## Vacuolar protein sorting-associated protein 35 (VPS35), Macaca fascicularis [A0A2K5WXX7]

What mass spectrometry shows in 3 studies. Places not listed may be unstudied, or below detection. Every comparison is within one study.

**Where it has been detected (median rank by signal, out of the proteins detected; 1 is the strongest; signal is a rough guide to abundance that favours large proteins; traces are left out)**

- cerebral cortex; #390 of 5300 (1 study)
- spinal cord; #580 of 5200 (1 study)
- liver; #1200 of 4300 (1 study)

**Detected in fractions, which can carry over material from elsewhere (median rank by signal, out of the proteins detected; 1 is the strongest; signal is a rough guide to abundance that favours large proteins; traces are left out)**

- cerebral cortex, synaptosomes; #1100 of 7900 (1 study)